# SRCAP Helicase SRCAP, Homo sapiens (entries 1 to 242 of 484)

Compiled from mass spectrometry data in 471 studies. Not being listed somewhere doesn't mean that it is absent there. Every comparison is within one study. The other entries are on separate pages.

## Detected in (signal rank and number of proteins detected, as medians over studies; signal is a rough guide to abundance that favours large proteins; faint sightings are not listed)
* kidney organoids; rank 62 of 3500 (1 study)
* bronchial epithelial cells; rank 260 of 5500 (1 study)
* bronchial epithelial cells (Homo sapiens with Severe acute respiratory syndrome-related coronavirus); rank 320 of 5400 (1 study)
* bronchial epithelial cells (Homo sapiens with Severe acute respiratory syndrome coronavirus 2); rank 420 of 5400 (1 study)
* D283 Med cells; rank 610 of 9600 (1 study)
* RCC4 cells; rank 870 of 6300 (1 study)
* SD-1 cells; rank 830 of 5700 (1 study)
* ME-1 cells; rank 840 of 5800 (1 study)
* soleus muscle; rank 850 of 5800 (1 study)
* JJN-3 cells; rank 1200 of 8400 (1 study)
* PL-21 cells; rank 960 of 5700 (1 study)
* EOL-1 cells; rank 980 of 5900 (1 study)
* MM6 cells; rank 1000 of 5900 (1 study)
* SKM-1 cells; rank 1100 of 6000 (1 study)
* ML-2 cells; rank 1000 of 5800 (1 study)
* OCI-AML2 cells; rank 1100 of 6100 (1 study)
* UT-7 cells; rank 1100 of 5900 (1 study)
* RS4;11 cells; rank 1100 of 5800 (1 study)
* NB4 cells; rank 1100 of 6000 (1 study)
* KG-1a cells; rank 1100 of 6000 (1 study)
* SET-2 cells; rank 1200 of 5900 (1 study)
* KBM-7 cells; rank 1300 of 7500 (1 study)
* colon cancer cells; rank 1200 of 6100 (1 study)
* Mono-Mac-6 cells; rank 1200 of 6000 (1 study)
* KG-1 cells; rank 1200 of 6000 (1 study)
* OCI-AML3 cells; rank 1100 of 5100 (2 studies, 1100 to 1200)
* SIG-M5 cells; rank 1300 of 5800 (1 study)
* vertebra; rank 1300 of 5700 (1 study)
* OCI-AML5 cells; rank 1300 of 5900 (1 study)
* PLB-985 cells; rank 1400 of 5900 (1 study)
* HEL92.1.7 cells; rank 1400 of 5800 (1 study)
* 293T cells; rank 1600 of 7600 (1 study)
* THP-1 macrophages (Homo sapiens with Vaccinia virus); rank 1600 of 7200 (1 study)
* 293T cells (Homo sapiens with Severe acute respiratory syndrome coronavirus 2); rank 1600 of 7600 (1 study)
* NCI-H929 cells; rank 1900 of 8500 (1 study)
* NALM-6 cells; rank 1900 of 8100 (1 study)
* Flp-In T-REx 293 cells; rank 1900 of 8300 (1 study)
* CD34+ hematopoietic stem/progenitor cells; rank 1800 of 7000 (1 study)
* KYSE-270 cells; rank 2000 of 8300 (1 study)
* MFM223 and MDA-MB-231 cells; rank 1800 of 6900 (1 study)
* fibroblasts (Homo sapiens with Murine respirovirus); rank 1900 of 7300 (1 study)
* 451Lu cells; rank 1400 of 4000 (1 study)
* HFF-1 cells (Homo sapiens with Human betaherpesvirus 5); rank 1600 of 5100 (1 study)
* IMR-32 cells; rank 1300 of 3200 (1 study)
* iPSC-derived neural cells; rank 2100 of 8300 (1 study)
* LS1034 cells; rank 2000 of 7900 (1 study)
* Huh7 cells (Homo sapiens with Severe acute respiratory syndrome coronavirus 2); rank 2000 of 7600 (1 study)
* Kasumi-1 cells; rank 1800 of 5900 (1 study)
* iPSC-derived myoblasts; rank 1800 of 5700 (1 study)
* glioma stem cells; rank 2200 of 8500 (2 studies, 1600 to 2800)
* OCI-Ly1 cells; rank 2100 of 7900 (1 study)
* adipose tissue mast cells; rank 1300 of 3000 (1 study)
* H1299 cells; rank 2100 of 7500 (2 studies, 1100 to 3100)
* T-REx-293 cells; rank 2100 of 7100 (2 studies, 710 to 3400)
* skull; rank 1600 of 4200 (2 studies, 1300 to 1900)
* SU.86.86 cells; rank 2200 of 7900 (1 study)
* TT cells; rank 2300 of 8100 (1 study)
* A549 cells (Homo sapiens with Influenza A virus); rank 2400 of 8600 (3 studies, 1600 to 4100)
* vertebra bone marrow; rank 1900 of 5400 (1 study)
* PEO1 cells; rank 2000 of 6300 (1 study)
* colorectal tumor; rank 2600 of 10000 (1 study)
* RC-K8 cells; rank 2300 of 7800 (1 study)
* skin mast cells; rank 1400 of 2900 (1 study)
* HSMM-C3 cells; rank 1700 of 4100 (1 study)
* Ewing sarcoma cells; rank 2300 of 7300 (1 study)
* LM2 cells; rank 2300 of 7400 (1 study)
* 1321N1 cells; rank 2800 of 11000 (1 study)
* iPSC-derived neuronal cells; rank 2400 of 7600 (1 study)
* fibroblasts (Homo sapiens with Human betaherpesvirus 5); rank 2300 of 6900 (1 study)
* SCC13 cells; rank 1800 of 4400 (1 study)
* HT-1080 cells; rank 2600 of 8500 (2 studies, 2200 to 2900)
* renal proximal tubular epithelial cells (Homo sapiens with BK polyomavirus); rank 2500 of 7500 (1 study)
* renal proximal tubular epithelial cells; rank 2500 of 7500 (1 study)
* A549 cells (Homo sapiens with Influenza B virus); rank 2100 of 5300 (1 study)
* BT-20 cells; rank 2600 of 8100 (1 study)
* CD4+ T cells; rank 2500 of 7700 (2 studies, 2000 to 3100)
* THP-1 cells; rank 2100 of 5100 (7 studies, 810 to 4000)
* CHP-212 cells; rank 1300 of 1900 (1 study)
* iPSC-derived midbrain progenitor cells; rank 2400 of 6700 (1 study)
* OE33 cells; rank 2200 of 5500 (1 study)
* HEK293T cells; rank 2300 of 5800 (30 studies, middle half 1700 to 3000)
* medulloblastoma tumor; rank 2700 of 8300 (1 study)
* A673 cells; rank 2300 of 5900 (2 studies, 1100 to 3500)
* RKO cells; rank 2500 of 7000 (5 studies, 1300 to 3700)
* MAST109 cells; rank 2800 of 8700 (1 study)
* HMC3 cells; rank 2700 of 8100 (2 studies, 2700 to 2800)
* brain organoids (Homo sapiens with Oropouche virus); rank 2200 of 5200 (1 study)
* TIG-3 cells; rank 2500 of 6700 (1 study)
* pelvis; rank 2300 of 5400 (1 study)
* colon mucosa; rank 2000 of 4200 (1 study)
* Huh7 cells (Homo sapiens with SARS coronavirus); rank 2500 of 6500 (1 study)
* N/TERT-1 keratinocytes; rank 2600 of 6900 (1 study)
* TEX cells; rank 2600 of 6800 (1 study)
* 1BR3-hTERT cells; rank 2700 of 7400 (1 study)
* HEK293 cells; rank 2700 of 7100 (31 studies, middle half 2100 to 3400)
* A2780 cells; rank 2800 of 7600 (2 studies, 530 to 5000)
* HLE-B3 cells; rank 2200 of 4600 (1 study)
* skin tumor; rank 2600 of 6500 (1 study)
* ARPE-19 cells; rank 3000 of 8300 (1 study)
* K029A cells; rank 2700 of 6600 (1 study)
* peripheral blood mononuclear cells; rank 2400 of 5500 (2 studies, 2000 to 2800)
* HFFF2 cells (Homo sapiens with Human betaherpesvirus 5); rank 2700 of 6800 (1 study)
* 143B cells; rank 2200 of 4500 (1 study)
* U-87 MG cells; rank 2900 of 7900 (2 studies, 2200 to 3600)
* KCNR cells; rank 3100 of 8700 (1 study)
* SK-MEL-28 cells; rank 3500 of 11000 (1 study)
* urothelial cells; rank 2900 of 7500 (1 study)
* MM.1S cells; rank 2800 of 6800 (5 studies, 1100 to 4200)
* BeWo b30 cells; rank 2000 of 3400 (1 study)
* H441 cells; rank 3000 of 7700 (2 studies, 1900 to 4100)
* cancer cell lines; rank 2800 of 6900 (2 studies, 2200 to 3500)
* MOLM-13 cells; rank 3000 of 7600 (2 studies, 1100 to 4800)
* Huh7 cells (Homo sapiens with MERS coronavirus); rank 2800 of 6900 (1 study)
* U937 cells; rank 2600 of 5800 (5 studies, 470 to 4100)
* GAMG cells; rank 2900 of 7000 (2 studies, 1200 to 4500)
* THP-1 cells (Homo sapiens with Semliki Forest virus); rank 2400 of 4900 (1 study)
* fibroblasts; rank 3000 of 7300 (3 studies, 1900 to 3700)
* KM12 cells; rank 2600 of 5500 (2 studies, 2500 to 2700)
* HFFF2 cells; rank 2900 of 6700 (1 study)
* pelvis bone marrow; rank 2600 of 5500 (1 study)
* HaCaT cells; rank 3200 of 8400 (3 studies, 2700 to 5200)
* Mast97 cells; rank 3300 of 8700 (1 study)
* hESC-derived organoids; rank 3000 of 7200 (1 study)
* urothelial cells (Homo sapiens with BK polyomavirus); rank 3100 of 7500 (1 study)
* Huh7 cells; rank 3100 of 7600 (5 studies, 1900 to 3800)
* PSN1 cells; rank 3400 of 8900 (1 study)
* embryonic stem cells; rank 3400 of 9000 (3 studies, 1400 to 3500)
* melanoma cells; rank 3100 of 7400 (1 study)
* GP2d cells; rank 2800 of 6200 (1 study)
* K562 cells; rank 3000 of 7000 (14 studies, middle half 2200 to 3500)
* RH36 cells; rank 2400 of 4300 (1 study)
* HFFF-TERT fibroblasts (Homo sapiens with Human betaherpesvirus 5); rank 3000 of 7000 (2 studies, 2100 to 4000)
* iPSC-derived neurons; rank 3200 of 7500 (4 studies, 3200 to 4200)
* Flp-In 293 cells; rank 3200 of 7700 (1 study)
* embryoid bodies; rank 3200 of 7200 (1 study)
* NCI-H1568 cells; rank 3200 of 7200 (1 study)
* BT-474 cells; rank 3300 of 8000 (2 studies, 1700 to 5000)
* NCI-H292 cells; rank 2900 of 6000 (1 study)
* U2OS cells; rank 3100 of 7000 (6 studies, 1800 to 5300)
* bone marrow plasma cells; rank 2900 of 5900 (1 study)
* RD cells; rank 3300 of 7700 (2 studies, 1400 to 5200)
* iPSC-derived microglia; rank 3100 of 6700 (2 studies, 2900 to 3300)
* MD55A3 cells; rank 3300 of 7700 (1 study)
* MIA PaCa-2 cells; rank 3100 of 6800 (5 studies, 2400 to 4400)
* MCF-7 cells; rank 3200 of 7100 (14 studies, middle half 2100 to 4100)
* SUM159PT cells; rank 3000 of 6400 (3 studies, 2900 to 3200)
* colorectal cancer organoids; rank 3000 of 6300 (2 studies, 2400 to 3700)
* LS180 cells; rank 4000 of 11000 (1 study)
* MDA-MB-468 cells; rank 4000 of 11000 (1 study)
* HCCLM3 cells; rank 3000 of 5800 (1 study)
* Ishikawa cells; rank 3200 of 6800 (1 study)
* SH-SY5Y cells; rank 3400 of 7500 (11 studies, middle half 3000 to 4200)
* mesenchymal stem cells; rank 3300 of 6900 (2 studies, 2200 to 4300)
* Ramos cells; rank 3200 of 6600 (1 study)
* kidney tubular epithelial cells; rank 3800 of 9200 (1 study)
* QBI-293 cells; rank 3300 of 7000 (1 study)
* AsPC-1 cells; rank 3300 of 6700 (1 study)
* neural progenitor cells; rank 3400 of 7300 (3 studies, 2400 to 3500)
* BT-549 cells; rank 3400 of 7000 (3 studies, 3100 to 3900)
* A549-hACE2 cells; rank 3300 of 6700 (1 study)
* HaCaT cells (Homo sapiens with Human alphaherpesvirus 1); rank 3100 of 5800 (1 study)
* CD8+ CAR-T cells; rank 3200 of 6400 (1 study)
* OV231 cells; rank 3500 of 7200 (1 study)
* Hep3B2.1-7 cells; rank 3300 of 6600 (1 study)
* gastric cancer cell lines; rank 3600 of 7500 (1 study)
* A549-hACE2 cells (Homo sapiens with Severe acute respiratory syndrome coronavirus 2); rank 3400 of 6700 (1 study)
* ovarian tumor; rank 3700 of 8100 (2 studies, 2300 to 5100)
* A-498 cells; rank 3500 of 7400 (1 study)
* LP-1 cells; rank 3700 of 8100 (1 study)
* NB1 cells; rank 3800 of 8300 (2 studies, 3000 to 4600)
* MDA-MB-231 cells; rank 3500 of 7000 (7 studies, 2800 to 6300)
* SNU-C5 cells (Homo sapiens with Escherichia coli); rank 4000 of 9100 (1 study)
* SKOV3-IP1 cells; rank 3300 of 6300 (1 study)
* SEM cells; rank 3800 of 8100 (1 study)
* medulloblastoma; rank 3700 of 7700 (2 studies, 2700 to 4600)
* SNU-423 cells; rank 3400 of 6600 (1 study)
* LNCaP AI cells; rank 3400 of 6700 (1 study)
* MV4-11 cells; rank 3500 of 7000 (4 studies, 1100 to 5000)
* A375 cells; rank 3300 of 6200 (10 studies, middle half 3100 to 3700)
* iPSC-derived retinal pigment epithelium; rank 3700 of 7600 (1 study)
* skin fibroblasts; rank 3200 of 5700 (3 studies, 2800 to 6200)
* NCI-H660 cells; rank 4100 of 9500 (1 study)
* glioblastoma cells; rank 3600 of 7200 (1 study)
* A549 cells; rank 3600 of 7100 (14 studies, middle half 3200 to 4300)
* cultured cancer cells; rank 3900 of 8300 (1 study)
* HEK293T cells (Homo sapiens with Severe acute respiratory syndrome coronavirus 2); rank 3100 of 5200 (1 study)
* iPSC-derived cardiomyocytes; rank 4500 of 11000 (1 study)
* cancer-associated fibroblasts; rank 3500 of 6700 (2 studies, 3100 to 4000)
* RPMI-8226 cells; rank 3400 of 6200 (2 studies, 2200 to 4600)
* HT-29 cells; rank 3900 of 8300 (4 studies, 1900 to 5000)
* HepG2 cells; rank 3800 of 7700 (11 studies, middle half 2700 to 4300)
* 22Rv1 cells; rank 3400 of 6200 (2 studies, 3400 to 3500)
* KMS-34 cells; rank 3000 of 4700 (1 study)
* SNU-C5 cells; rank 3900 of 8000 (1 study)
* neurons; rank 3400 of 5800 (1 study)
* SK-N-BE(2) cells; rank 3600 of 6600 (2 studies, 3400 to 3800)
* EA.hy926 cells; rank 3900 of 7900 (2 studies, 3600 to 4300)
* Calu-3 cells (Homo sapiens with Severe acute respiratory syndrome coronavirus 2); rank 3800 of 7400 (3 studies, 2400 to 4700)
* HL-60 cells; rank 3400 of 5700 (3 studies, 1400 to 3500)
* SW620 cells; rank 3800 of 7200 (2 studies, 3000 to 4600)
* fibroblasts (Homo sapiens with human cytomegalovirus); rank 3600 of 6600 (1 study)
* brain; rank 3500 of 6300 (1 study)
* breast tumor; rank 3400 of 5700 (2 studies, 2500 to 4300)
* pancreatic cancer cells; rank 3400 of 5900 (2 studies, 2800 to 4100)
* double-positive cells; rank 3400 of 5800 (1 study)
* OVCAR-3 cells; rank 4200 of 8700 (2 studies, 3300 to 5000)
* induced pluripotent stem cells; rank 4000 of 7800 (10 studies, middle half 3500 to 4700)
* pancreas; rank 3300 of 5400 (2 studies, 3100 to 3500)
* cortical organoids; rank 3500 of 6100 (1 study)
* foreskin fibroblasts; rank 3900 of 7200 (1 study)
* PC-3 cells; rank 4000 of 7600 (3 studies, 1700 to 6300)
* T47D cells; rank 3500 of 5800 (2 studies, 3000 to 4000)
* HCT116 cells; rank 3900 of 7200 (10 studies, middle half 3500 to 4300)
* Hs 578T cells; rank 3500 of 5600 (2 studies, 3000 to 4000)
* Jurkat cells; rank 4000 of 7500 (7 studies, 890 to 5800)
* A549 cells (Homo sapiens with Simian adenovirus Y25 with Severe acute respiratory syndrome coronavirus 2); rank 3700 of 6400 (1 study)
* HFFF-TERT fibroblasts (Homo sapiens with human cytomegalovirus); rank 3500 of 5800 (1 study)
* peripheral blood AML blasts; rank 3500 of 5500 (1 study)
* cerebral organoids; rank 3900 of 7200 (4 studies, 1500 to 5000)
* KM12L4a cells; rank 3500 of 5600 (1 study)
* naive T cells; rank 3400 of 5400 (1 study)
* U1 cells (Homo sapiens with Human immunodeficiency virus 1); rank 3800 of 6400 (1 study)
* AML cells; rank 3600 of 6000 (1 study)
* ovarian clear cell carcinoma cells; rank 3700 of 6100 (1 study)
* A375R cells; rank 3500 of 5600 (1 study)
* Calu-3 cells; rank 4100 of 7400 (2 studies, 3400 to 4700)
* breast; rank 3600 of 5900 (1 study)
* Caco-2 cells (Homo sapiens with Severe acute respiratory syndrome coronavirus 2); rank 4100 of 7400 (1 study)
* OPM-2 cells; rank 4300 of 8100 (1 study)
* HPAC cells; rank 3700 of 6100 (1 study)
* Panc 10.05 cells; rank 3500 of 5500 (1 study)
* trophectoderm-like cells; rank 4400 of 8600 (1 study)
* MOLT-4 cells; rank 3800 of 6100 (1 study)
* lung; rank 4500 of 8800 (1 study)
* EGI-1 cells; rank 3700 of 5800 (1 study)
* valve interstitial cells; rank 4200 of 7600 (1 study)
* Caco-2 cells; rank 4200 of 7400 (1 study)
* aortic smooth muscle cells; rank 3500 of 5300 (1 study)
* SW1463 cells; rank 4500 of 8600 (1 study)
* NT2-D1 cells; rank 3500 of 5000 (1 study)
* HEK293 Flp-In cells; rank 4500 of 8400 (1 study)
* HAP1 cells; rank 4100 of 7100 (7 studies, 3800 to 4900)